## PAY32 (Note:Similar to PAY32 Peroxisomal targeting signal receptor (Yarrowia lipolytica (strain CLIB 122 / E 150))), Yarrowia lipolytica [YALI_ATCC20460_F011960.1]

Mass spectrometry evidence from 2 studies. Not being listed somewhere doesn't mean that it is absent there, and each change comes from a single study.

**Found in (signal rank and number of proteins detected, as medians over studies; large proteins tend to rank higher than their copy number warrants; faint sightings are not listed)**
- cultured cells | rank 1600 of 4300 (2 studies, 400 to 2700)

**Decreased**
- Yarrowia lipolytica W29 cells in a time-course culture; 29 h vs 8 h: 1.7x (n=2)
- Yarrowia lipolytica W29 cells in a time-course culture; 50 h vs 8 h: 2x (n=3)